## Ras homolog family member Q (RHOQ) in Sus scrofa [K9IWC9]

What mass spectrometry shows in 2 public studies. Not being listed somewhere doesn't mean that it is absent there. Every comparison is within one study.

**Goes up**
  240 days vs 60 days of age [backfat of Ningxiang barrow pigs]: 1.6-fold (n=3)
  360 days vs 60 days of age [backfat of Ningxiang barrow pigs]: 1.6-fold (n=3)
  6 months vs 0 months old, large-body Lijiang pigs [longissimus dorsi muscle of large-body Lijiang pigs]: 2.2-fold (n=3)